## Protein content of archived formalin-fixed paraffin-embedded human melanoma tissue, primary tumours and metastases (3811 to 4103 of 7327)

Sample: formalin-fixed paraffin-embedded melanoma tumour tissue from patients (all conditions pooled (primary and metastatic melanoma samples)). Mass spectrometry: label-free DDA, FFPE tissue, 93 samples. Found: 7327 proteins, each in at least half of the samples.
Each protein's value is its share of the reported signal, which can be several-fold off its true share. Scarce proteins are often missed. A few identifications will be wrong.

Histone H3.2 (H3C15) [Q71DI3]: 22 ppm, seen in 87 of 93; PHD finger protein 14 (PHF14) [O94880]: 22 ppm; Attractin (ATRN) [O75882]: 22 ppm; Actin-binding LIM protein 1 (ABLIM1) [O14639]: 22 ppm; Peptide-N(4)-(N-acetyl-beta-glucosaminyl)asparagine amidase (NGLY1) [Q96IV0]: 22 ppm; Heme A synthase COX15 (COX15) [Q7KZN9]: 22 ppm; Cadherin-13 (CDH13) [P55290]: 22 ppm; Leydig cell tumor 10 kDa protein homolog (C19orf53) [Q9UNZ5]: 22 ppm; Tetratricopeptide repeat protein 27 (TTC27) [Q6P3X3]: 22 ppm.
Unconventional myosin-Vc (MYO5C) [Q9NQX4]: 22 ppm; Ribosome-releasing factor 2, mitochondrial (GFM2) [Q969S9]: 22 ppm; E3 ubiquitin-protein ligase UBR1 (UBR1) [Q8IWV7]: 22 ppm; Protein deacetylase HDAC6 (HDAC6) [Q9UBN7]: 22 ppm; Laminin subunit alpha-2 (LAMA2) [P24043]: 22 ppm; Oligoribonuclease, mitochondrial (REXO2) [Q9Y3B8]: 21 ppm; Ferroptosis suppressor protein 1 (AIFM2) [Q9BRQ8]: 21 ppm; WD repeat-containing protein 36 (WDR36) [Q8NI36]: 21 ppm; RAB11-binding protein RELCH (RELCH) [Q9P260]: 21 ppm.
Mast/stem cell growth factor receptor Kit (KIT) [P10721]: 21 ppm; DDB1- and CUL4-associated factor 8 (DCAF8) [Q5TAQ9]: 21 ppm; Serine hydrolase BPHL (BPHL) [Q86WA6]: 21 ppm; Coiled-coil domain-containing protein 12 (CCDC12) [Q8WUD4]: 21 ppm; Epidermal growth factor-like protein 7 (EGFL7) [Q9UHF1]: 21 ppm; Ubiquitin thioesterase otulin (OTULIN) [Q96BN8]: 21 ppm; High mobility group nucleosome-binding domain-containing protein 4 (HMGN4) [O00479]: 21 ppm; Iron-sulfur cluster transfer protein NUBPL (NUBPL) [Q8TB37]: 21 ppm; Sedoheptulokinase (SHPK) [Q9UHJ6]: 21 ppm.
Mitochondrial import receptor subunit TOM20 homolog (TOMM20) [Q15388]: 21 ppm; Plasminogen activator inhibitor 2 (SERPINB2) [P05120]: 21 ppm; Transmembrane protein 65 (TMEM65) [Q6PI78]: 21 ppm; Mitochondrial chaperone BCS1 (BCS1L) [Q9Y276]: 21 ppm; Enoyl-CoA hydratase domain-containing protein 3, mitochondrial (ECHDC3) [Q96DC8]: 21 ppm; Glycogen synthase kinase-3 beta (GSK3B) [P49841]: 21 ppm; Phosphatidylinositol 4-phosphate 5-kinase type-1 alpha (PIP5K1A) [Q99755]: 21 ppm; Ras-related protein Rab-23 (RAB23) [Q9ULC3]: 21 ppm; ADP-ribosylation factor-like protein 6-interacting protein 1 (ARL6IP1) [Q15041]: 21 ppm.
Laminin subunit beta-3 (LAMB3) [Q13751]: 21 ppm; Survival of motor neuron-related-splicing factor 30 (SMNDC1) [O75940]: 21 ppm; U6 snRNA-associated Sm-like protein LSm7 (LSM7) [Q9UK45]: 21 ppm; Cytoplasmic protein NCK2 (NCK2) [O43639]: 21 ppm; Pre-mRNA-splicing factor RBM22 (RBM22) [Q9NW64]: 21 ppm; Serine protease HTRA1 (HTRA1) [Q92743]: 21 ppm; Phosphoribosyl pyrophosphate synthase-associated protein 1 (PRPSAP1) [Q14558]: 21 ppm; ADP-ribosylation factor-binding protein GGA2 (GGA2) [Q9UJY4]: 21 ppm; Phosphatidylserine synthase 2 (PTDSS2) [Q9BVG9]: 21 ppm, seen in 86 of 93.
Immunoglobulin heavy variable 3-48 (IGHV3-48) [P01763]: 21 ppm; Cadherin-5 (CDH5) [P33151]: 21 ppm; AP-1 complex subunit sigma-2 (AP1S2) [P56377]: 21 ppm; NADH dehydrogenase [ubiquinone] 1 alpha subcomplex subunit 11 (NDUFA11) [Q86Y39]: 21 ppm; Rho family-interacting cell polarization regulator 2 (RIPOR2) [Q9Y4F9]: 21 ppm; Selenoprotein P (SELENOP) [P49908]: 21 ppm; Serine/threonine-protein phosphatase 2A 56 kDa regulatory subunit alpha isoform (PPP2R5A) [Q15172]: 21 ppm; UV radiation resistance-associated gene protein (UVRAG) [Q9P2Y5]: 21 ppm, seen in 91 of 93; GA-binding protein alpha chain (GABPA) [Q06546]: 21 ppm.
E3 ubiquitin-protein ligase TRIM22 (TRIM22) [Q8IYM9]: 21 ppm; EH domain-containing protein 3 (EHD3) [Q9NZN3]: 21 ppm; Glutamine amidotransferase-like class 1 domain-containing protein 1 (GATD1) [Q8NB37]: 21 ppm; RAD50-interacting protein 1 (RINT1) [Q6NUQ1]: 21 ppm; Zinc finger CCCH domain-containing protein 14 (ZC3H14) [Q6PJT7]: 21 ppm; Guanine nucleotide-binding protein G(o) subunit alpha (GNAO1) [P09471]: 21 ppm; MAP/microtubule affinity-regulating kinase 3 (MARK3) [P27448]: 21 ppm; Cysteine and glycine-rich protein 2 (CSRP2) [Q16527]: 21 ppm; WD repeat-containing protein 44 (WDR44) [Q5JSH3]: 21 ppm.
Pre-mRNA-splicing factor CWC22 homolog (CWC22) [Q9HCG8]: 21 ppm; Serine/threonine-protein kinase VRK2 (VRK2) [Q86Y07]: 21 ppm; NADH dehydrogenase [ubiquinone] iron-sulfur protein 8, mitochondrial (NDUFS8) [O00217]: 21 ppm; AP-2 complex subunit sigma (AP2S1) [P53680]: 21 ppm; Endosialin (CD248) [Q9HCU0]: 21 ppm; Metaxin-2 (MTX2) [O75431]: 20 ppm; Inositol polyphosphate-4-phosphatase type I A (INPP4A) [Q96PE3]: 20 ppm; GTPase IMAP family member 5 (GIMAP5) [Q96F15]: 20 ppm; Coiled-coil domain-containing protein 9 (CCDC9) [Q9Y3X0]: 20 ppm.
Tyrosine-protein kinase JAK1 (JAK1) [P23458]: 20 ppm; Immunoglobulin kappa variable 3D-20 (IGKV3D-20) [A0A0C4DH25]: 20 ppm; Tuftelin-interacting protein 11 (TFIP11) [Q9UBB9]: 20 ppm; Methyl-CpG-binding domain protein 2 (MBD2) [Q9UBB5]: 20 ppm; KRR1 small subunit processome component homolog (KRR1) [Q13601]: 20 ppm; 1-phosphatidylinositol 4,5-bisphosphate phosphodiesterase delta-1 (PLCD1) [P51178]: 20 ppm; Metastasis-associated protein MTA1 (MTA1) [Q13330]: 20 ppm; Ral guanine nucleotide dissociation stimulator-like 2 (RGL2) [O15211]: 20 ppm; Xylulose kinase (XYLB) [O75191]: 20 ppm.
Branched-chain alpha-ketoacid dehydrogenase kinase (BCKDK) [O14874]: 20 ppm; E3 ubiquitin-protein ligase RNF114 (RNF114) [Q9Y508]: 20 ppm; Capping protein, Arp2/3 and myosin-I linker protein 2 (CARMIL2) [Q6F5E8]: 20 ppm; Homeobox protein HMX3 (HMX3) [A6NHT5]: 20 ppm; [Pyruvate dehydrogenase (acetyl-transferring)] kinase isozyme 1, mitochondrial (PDK1) [Q15118]: 20 ppm; Hepatoma-derived growth factor-related protein 3 (HDGFL3) [Q9Y3E1]: 20 ppm; Cytochrome c oxidase assembly factor 3 homolog, mitochondrial (COA3) [Q9Y2R0]: 20 ppm; Iron-sulfur clusters transporter ABCB7, mitochondrial (ABCB7) [O75027]: 20 ppm; Myosin-15 (MYH15) [Q9Y2K3]: 20 ppm.
Serum paraoxonase/arylesterase 2 (PON2) [Q15165]: 20 ppm; Translation initiation factor eIF2B subunit beta (EIF2B2) [P49770]: 20 ppm; Syntaxin-5 (STX5) [Q13190]: 20 ppm; Calcium uniporter protein, mitochondrial (MCU) [Q8NE86]: 20 ppm; Interferon regulatory factor 3 (IRF3) [Q14653]: 20 ppm; Cyclin-dependent kinase 1 (CDK1) [P06493]: 20 ppm; Protein tyrosine phosphatase receptor type C-associated protein (PTPRCAP) [Q14761]: 20 ppm; NEDD8 ultimate buster 1 (NUB1) [Q9Y5A7]: 20 ppm; Hsp70-binding protein 1 (HSPBP1) [Q9NZL4]: 20 ppm.
Chromobox protein homolog 5 (CBX5) [P45973]: 20 ppm; S1 RNA-binding domain-containing protein 1 (SRBD1) [Q8N5C6]: 20 ppm; Dipeptidase 1 (DPEP1) [P16444]: 20 ppm; Rho GTPase-activating protein 27 (ARHGAP27) [Q6ZUM4]: 20 ppm; Bifunctional UDP-N-acetylglucosamine 2-epimerase/N-acetylmannosamine kinase (GNE) [Q9Y223]: 20 ppm; Coiled-coil domain-containing protein 88B (CCDC88B) [A6NC98]: 20 ppm; Band 4.1-like protein 1 (EPB41L1) [Q9H4G0]: 20 ppm; GTPase IMAP family member 7 (GIMAP7) [Q8NHV1]: 20 ppm; N-terminal Xaa-Pro-Lys N-methyltransferase 1 (NTMT1) [Q9BV86]: 20 ppm.
Microsomal triglyceride transfer protein large subunit (MTTP) [P55157]: 20 ppm, seen in 91 of 93; Mitochondrial import receptor subunit TOM34 (TOMM34) [Q15785]: 20 ppm; 3'-5' RNA helicase YTHDC2 (YTHDC2) [Q9H6S0]: 20 ppm; 60S ribosome subunit biogenesis protein NIP7 homolog (NIP7) [Q9Y221]: 20 ppm; BRISC complex subunit Abraxas 2 (ABRAXAS2) [Q15018]: 20 ppm; 5-cytosine rRNA methyltransferase NSUN4 (NSUN4) [Q96CB9]: 20 ppm; TBC1 domain family member 22A (TBC1D22A) [Q8WUA7]: 20 ppm; TSC22 domain family protein 4 (TSC22D4) [Q9Y3Q8]: 20 ppm; Spartin (SPART) [Q8N0X7]: 20 ppm.
Transmembrane 9 superfamily member 3 (TM9SF3) [Q9HD45]: 20 ppm; Profilin-2 (PFN2) [P35080]: 20 ppm; Vacuolar-sorting protein SNF8 (SNF8) [Q96H20]: 20 ppm; Protein SCO2 homolog, mitochondrial (SCO2) [O43819]: 20 ppm; AP2-associated protein kinase 1 (AAK1) [Q2M2I8]: 20 ppm; Ribonucleoside-diphosphate reductase large subunit (RRM1) [P23921]: 20 ppm; 5-formyltetrahydrofolate cyclo-ligase (MTHFS) [P49914]: 20 ppm; Serine/threonine-protein phosphatase 6 regulatory subunit 2 (PPP6R2) [O75170]: 20 ppm; NADH dehydrogenase [ubiquinone] 1 beta subcomplex subunit 6 (NDUFB6) [O95139]: 20 ppm.
RAC-gamma serine/threonine-protein kinase (AKT3) [Q9Y243]: 20 ppm; ADP-dependent glucokinase (ADPGK) [Q9BRR6]: 20 ppm; Heat shock 70 kDa protein 14 (HSPA14) [Q0VDF9]: 20 ppm; Monoglyceride lipase (MGLL) [Q99685]: 20 ppm; RNA polymerase II-associated factor 1 homolog (PAF1) [Q8N7H5]: 19 ppm; Angiotensin-converting enzyme (ACE) [P12821]: 19 ppm; Cancer-related nucleoside-triphosphatase (NTPCR) [Q9BSD7]: 19 ppm; Intercellular adhesion molecule 3 (ICAM3) [P32942]: 19 ppm; Ribosome biogenesis protein NOP53 (NOP53) [Q9NZM5]: 19 ppm.
Nucleoporin SEH1 (SEH1L) [Q96EE3]: 19 ppm; tRNA (guanine(26)-N(2))-dimethyltransferase (TRMT1) [Q9NXH9]: 19 ppm; Vacuolar protein sorting-associated protein 26C (VPS26C) [O14972]: 19 ppm; Oxysterol-binding protein-related protein 9 (OSBPL9) [Q96SU4]: 19 ppm; Ubiquinol-cytochrome c reductase complex assembly factor 2 (UQCC2) [Q9BRT2]: 19 ppm; Zinc finger and BTB domain-containing protein 16 (ZBTB16) [Q05516]: 19 ppm; Carabin (TBC1D10C) [Q8IV04]: 19 ppm; TBC1 domain family member 17 (TBC1D17) [Q9HA65]: 19 ppm; Autophagy-related protein 16-1 (ATG16L1) [Q676U5]: 19 ppm.
Ribosomal biogenesis protein LAS1L (LAS1L) [Q9Y4W2]: 19 ppm; Trafficking protein particle complex subunit 9 (TRAPPC9) [Q96Q05]: 19 ppm; Armadillo repeat-containing protein 8 (ARMC8) [Q8IUR7]: 19 ppm; COMM domain-containing protein 3 (COMMD3) [Q9UBI1]: 19 ppm; Solute carrier family 67 member A1 (SLC67A1) [Q96BI1]: 19 ppm; Rho-related GTP-binding protein RhoB (RHOB) [P62745]: 19 ppm; tRNA N6-adenosine threonylcarbamoyltransferase (OSGEP) [Q9NPF4]: 19 ppm; Golgi SNAP receptor complex member 1 (GOSR1) [O95249]: 19 ppm; Secernin-2 (SCRN2) [Q96FV2]: 19 ppm.
Retinoblastoma-associated protein (RB1) [P06400]: 19 ppm; WD repeat-containing protein 70 (WDR70) [Q9NW82]: 19 ppm; E3 ubiquitin-protein ligase KCMF1 (KCMF1) [Q9P0J7]: 19 ppm; 1-phosphatidylinositol 4,5-bisphosphate phosphodiesterase beta-3 (PLCB3) [Q01970]: 19 ppm; Serine/threonine-protein kinase TBK1 (TBK1) [Q9UHD2]: 19 ppm; Protein spinster homolog 1 (SPNS1) [Q9H2V7]: 19 ppm; Latent-transforming growth factor beta-binding protein 1 (LTBP1) [Q14766]: 19 ppm; U3 small nucleolar ribonucleoprotein protein IMP3 (IMP3) [Q9NV31]: 19 ppm, seen in 92 of 93; Transmembrane protein 192 (TMEM192) [Q8IY95]: 19 ppm.
Acetyl-CoA carboxylase 2 (ACACB) [O00763]: 19 ppm; Protein KTI12 homolog (KTI12) [Q96EK9]: 19 ppm; Golgi phosphoprotein 3-like (GOLPH3L) [Q9H4A5]: 19 ppm; Myelin proteolipid protein (PLP1) [P60201]: 19 ppm; DENN domain-containing protein 4C (DENND4C) [Q5VZ89]: 19 ppm; Cytochrome c oxidase subunit 7A2, mitochondrial (COX7A2) [P14406]: 19 ppm; Lysophospholipid acyltransferase 5 (LPCAT3) [Q6P1A2]: 19 ppm; COMM domain-containing protein 10 (COMMD10) [Q9Y6G5]: 19 ppm; Synaptojanin-1 (SYNJ1) [O43426]: 19 ppm.
1-acyl-sn-glycerol-3-phosphate acyltransferase alpha (AGPAT1) [Q99943]: 19 ppm; Cingulin-like protein 1 (CGNL1) [Q0VF96]: 19 ppm, seen in 92 of 93; FMR1-interacting protein NUFIP2 (NUFIP2) [Q7Z417]: 19 ppm; AP-1 complex subunit sigma-1A (AP1S1) [P61966]: 19 ppm; Protein PALS2 (PALS2) [Q9NZW5]: 19 ppm; Vitamin K-dependent gamma-carboxylase (GGCX) [P38435]: 19 ppm; Eukaryotic translation initiation factor 1A, Y-chromosomal (EIF1AY) [O14602]: 19 ppm; Large ribosomal subunit protein uL1m (MRPL1) [Q9BYD6]: 19 ppm; DIS3-like exonuclease 2 (DIS3L2) [Q8IYB7]: 19 ppm.
Transducin-like enhancer protein 3 (TLE3) [Q04726]: 19 ppm; Importin subunit alpha-4 (KPNA3) [O00505]: 19 ppm; COMM domain-containing protein 5 (COMMD5) [Q9GZQ3]: 19 ppm; Keratin, type I cytoskeletal 28 (KRT28) [Q7Z3Y7]: 19 ppm; Unconventional myosin-X (MYO10) [Q9HD67]: 18 ppm; Amyloid-beta precursor protein (APP) [P05067]: 18 ppm; Nuclear inhibitor of protein phosphatase 1 (PPP1R8) [Q12972]: 18 ppm; Nuclear receptor-binding protein (NRBP1) [Q9UHY1]: 18 ppm; E3 ubiquitin-protein ligase HECTD3 (HECTD3) [Q5T447]: 18 ppm.
CDKN2A-interacting protein (CDKN2AIP) [Q9NXV6]: 18 ppm; Zinc finger CCCH-type antiviral protein 1-like (ZC3HAV1L) [Q96H79]: 18 ppm; Matrix-remodeling-associated protein 5 (MXRA5) [Q9NR99]: 18 ppm; Glucosamine-6-phosphate deaminase 2 (GNPDA2) [Q8TDQ7]: 18 ppm; Vam6/Vps39-like protein (VPS39) [Q96JC1]: 18 ppm, seen in 91 of 93; Ras-related protein Rab-4B (RAB4B) [P61018]: 18 ppm; Protein S100-A16 (S100A16) [Q96FQ6]: 18 ppm; Sigma non-opioid intracellular receptor 1 (SIGMAR1) [Q99720]: 18 ppm; Interferon-induced protein with tetratricopeptide repeats 5 (IFIT5) [Q13325]: 18 ppm.
Receptor-type tyrosine-protein phosphatase epsilon (PTPRE) [P23469]: 18 ppm; Small ribosomal subunit protein uS2m (MRPS2) [Q9Y399]: 18 ppm; Pre-mRNA cleavage complex 2 protein Pcf11 (PCF11) [O94913]: 18 ppm, seen in 86 of 93; Retinoid-inducible serine carboxypeptidase (SCPEP1) [Q9HB40]: 18 ppm; RNA-binding protein FXR2 (FXR2) [P51116]: 18 ppm; Abscission/NoCut checkpoint regulator (ZFYVE19) [Q96K21]: 18 ppm; Kinetochore protein Spc24 (SPC24) [Q8NBT2]: 18 ppm, seen in 81 of 93; Gamma-tubulin complex component 5 (TUBGCP5) [Q96RT8]: 18 ppm, seen in 92 of 93; Myeloid-associated differentiation marker (MYADM) [Q96S97]: 18 ppm.
Large ribosomal subunit protein uL18m (MRPL18) [Q9H0U6]: 18 ppm; Armadillo repeat-containing X-linked protein 3 (ARMCX3) [Q9UH62]: 18 ppm; Small subunit processome component 20 homolog (UTP20) [O75691]: 18 ppm; SMC5-SMC6 complex localization factor protein 2 (SLF2) [Q8IX21]: 18 ppm; DNA-directed RNA polymerases I and III subunit RPAC1 (POLR1C) [O15160]: 18 ppm; Protein phosphatase Slingshot homolog 3 (SSH3) [Q8TE77]: 18 ppm; Methylmalonic aciduria type A protein, mitochondrial (MMAA) [Q8IVH4]: 18 ppm; Secreted frizzled-related protein 1 (SFRP1) [Q8N474]: 18 ppm; mRNA (2'-O-methyladenosine-N(6)-)-methyltransferase (PCIF1) [Q9H4Z3]: 18 ppm.
Myomegalin (PDE4DIP) [Q5VU43]: 18 ppm; Elongin-A (ELOA) [Q14241]: 18 ppm; Aldo-keto reductase family 1 member D1 (AKR1D1) [P51857]: 18 ppm, seen in 92 of 93; Nibrin (NBN) [O60934]: 18 ppm; Coiled-coil domain-containing protein 127 (CCDC127) [Q96BQ5]: 18 ppm; Telomere length regulation protein TEL2 homolog (TELO2) [Q9Y4R8]: 18 ppm; Guanylate-binding protein 3 (GBP3) [Q9H0R5]: 18 ppm, seen in 92 of 93; Isochorismatase domain-containing protein 2 (ISOC2) [Q96AB3]: 18 ppm; Plasma membrane ascorbate-dependent reductase CYBRD1 (CYBRD1) [Q53TN4]: 18 ppm.
Probable E3 ubiquitin-protein ligase IRF2BPL (IRF2BPL) [Q9H1B7]: 18 ppm; Large ribosomal subunit protein uL16m (MRPL16) [Q9NX20]: 18 ppm; Alanine aminotransferase 1 (GPT) [P24298]: 18 ppm; Phospholipase B-like 1 (PLBD1) [Q6P4A8]: 18 ppm; Synaptogyrin-1 (SYNGR1) [O43759]: 18 ppm; Serine/arginine-rich splicing factor 11 (SRSF11) [Q05519]: 18 ppm; Ubiquitin carboxyl-terminal hydrolase isozyme L3 (UCHL3) [P15374]: 18 ppm; Rho-related GTP-binding protein RhoC (RHOC) [P08134]: 18 ppm; Maspardin (SPG21) [Q9NZD8]: 18 ppm.
Dual specificity mitogen-activated protein kinase kinase 4 (MAP2K4) [P45985]: 18 ppm; DNA repair protein XRCC1 (XRCC1) [P18887]: 18 ppm; TOX high mobility group box family member 4 (TOX4) [O94842]: 18 ppm, seen in 90 of 93; Thioredoxin-related transmembrane protein 2 (TMX2) [Q9Y320]: 18 ppm; Ubiquitin carboxyl-terminal hydrolase 8 (USP8) [P40818]: 18 ppm; Geranylgeranyl transferase type-2 subunit beta (RABGGTB) [P53611]: 18 ppm; Putative peptidyl-tRNA hydrolase PTRHD1 (PTRHD1) [Q6GMV3]: 18 ppm; Selenoprotein S (SELENOS) [Q9BQE4]: 18 ppm; HLA class II histocompatibility antigen, DM beta chain (HLA-DMB) [P28068]: 18 ppm.
MAP7 domain-containing protein 1 (MAP7D1) [Q3KQU3]: 18 ppm; Ras-related protein Rab-38 (RAB38) [P57729]: 18 ppm; Guanylate-binding protein 6 (GBP6) [Q6ZN66]: 18 ppm; Ubiquitin conjugation factor E4 B (UBE4B) [O95155]: 18 ppm; CDGSH iron-sulfur domain-containing protein 1 (CISD1) [Q9NZ45]: 18 ppm; DnaJ homolog subfamily B member 6 (DNAJB6) [O75190]: 18 ppm; Specifically androgen-regulated gene protein (SARG) [Q9BW04]: 18 ppm; Homeobox expressed in ES cells 1 (HESX1) [Q9UBX0]: 18 ppm, seen in 92 of 93; SWI/SNF-related matrix-associated actin-dependent regulator of chromatin subfamily E member 1 (SMARCE1) [Q969G3]: 18 ppm.
Thrombospondin-3 (THBS3) [P49746]: 18 ppm; rRNA-processing protein UTP23 homolog (UTP23) [Q9BRU9]: 18 ppm; Lysine-specific histone demethylase 1A (KDM1A) [O60341]: 18 ppm; PHD finger protein 6 (PHF6) [Q8IWS0]: 18 ppm; NADH dehydrogenase [ubiquinone] 1 alpha subcomplex subunit 5 (NDUFA5) [Q16718]: 18 ppm; Receptor-type tyrosine-protein phosphatase eta (PTPRJ) [Q12913]: 18 ppm; ATPase family gene 2 protein homolog A (AFG2A) [Q8NB90]: 17 ppm; ADP-ribose glycohydrolase OARD1 (OARD1) [Q9Y530]: 17 ppm; MOB kinase activator 3A (MOB3A) [Q96BX8]: 17 ppm.
Microfibrillar-associated protein 1 (MFAP1) [P55081]: 17 ppm; TGF-beta-activated kinase 1 and MAP3K7-binding protein 1 (TAB1) [Q15750]: 17 ppm; BolA-like protein 2 (BOLA2) [Q9H3K6]: 17 ppm; Inositol polyphosphate 5-phosphatase OCRL (OCRL) [Q01968]: 17 ppm; Nucleotide exchange factor SIL1 (SIL1) [Q9H173]: 17 ppm; Syntaxin-11 (STX11) [O75558]: 17 ppm; DnaJ homolog subfamily C member 2 (DNAJC2) [Q99543]: 17 ppm; Opioid growth factor receptor (OGFR) [Q9NZT2]: 17 ppm; Protein wntless homolog (WLS) [Q5T9L3]: 17 ppm, seen in 92 of 93.
Thioredoxin-related transmembrane protein 4 (TMX4) [Q9H1E5]: 17 ppm; Bone marrow stromal antigen 2 (BST2) [Q10589]: 17 ppm; Carboxypeptidase A4 (CPA4) [Q9UI42]: 17 ppm; Nuclear factor 1 B-type (NFIB) [O00712]: 17 ppm, seen in 91 of 93; Serine/threonine-protein phosphatase 4 regulatory subunit 3A (PPP4R3A) [Q6IN85]: 17 ppm; RNA polymerase II-associated protein 3 (RPAP3) [Q9H6T3]: 17 ppm; Keratin, type I cytoskeletal 20 (KRT20) [P35900]: 17 ppm; UPF0696 protein C11orf68 (C11orf68) [Q9H3H3]: 17 ppm; Ras-related protein Rab-27B (RAB27B) [O00194]: 17 ppm.
Probable cytosolic iron-sulfur protein assembly protein CIAO1 (CIAO1) [O76071]: 17 ppm; Neutrophil collagenase (MMP8) [P22894]: 17 ppm; Mitochondrial fission factor (MFF) [Q9GZY8]: 17 ppm, seen in 92 of 93; Interferon-stimulated gene 20 kDa protein (ISG20) [Q96AZ6]: 17 ppm; Coiled-coil domain-containing protein 90B, mitochondrial (CCDC90B) [Q9GZT6]: 17 ppm; Kynureninase (KYNU) [Q16719]: 17 ppm; Frataxin, mitochondrial (FXN) [Q16595]: 17 ppm; GRB2-related adapter protein 2 (GRAP2) [O75791]: 17 ppm; Tetraspanin-14 (TSPAN14) [Q8NG11]: 17 ppm.
Sialidase-1 (NEU1) [Q99519]: 17 ppm; Prefoldin subunit 5 (PFDN5) [Q99471]: 17 ppm; N(4)-(beta-N-acetylglucosaminyl)-L-asparaginase (AGA) [P20933]: 17 ppm; Protein FAM107B (FAM107B) [Q9H098]: 17 ppm; Multidrug resistance-associated protein 1 (ABCC1) [P33527]: 17 ppm.